Cer 18:1;O2/16:0;OH

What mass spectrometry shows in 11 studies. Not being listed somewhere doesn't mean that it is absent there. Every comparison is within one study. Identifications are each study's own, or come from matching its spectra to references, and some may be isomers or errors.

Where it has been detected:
- colon contents (Mus musculus) | 2 studies
- cecal contents (Mus musculus) | 2 studies
- feces (Homo sapiens) | 1 study
- fallopian tube epithelial cells (Homo sapiens) | 1 study
- ovarian cancer cells (Homo sapiens) | 1 study
- blood plasma (Homo sapiens) | 1 study
- feces (Mus musculus) | 1 study
- cecum (Mus musculus with Escherichia coli) | 1 study
- cecum (Mus musculus) | 1 study
- heart (Mus musculus) | 1 study
- colon mucosa (Mus musculus) | 1 study
- stomach contents (Mus musculus) | 1 study
- proximal small intestine contents (Mus musculus) | 1 study
- mid small intestine contents (Mus musculus) | 1 study
- distal small intestine contents (Mus musculus) | 1 study
- right ventricle (Rattus norvegicus) | 1 study
- feces (microbial community with Homo sapiens) | 1 study

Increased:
- stool of people with primary Clostridioides difficile infection | week 4 vs week 1 after diagnosis | 2x (n=36)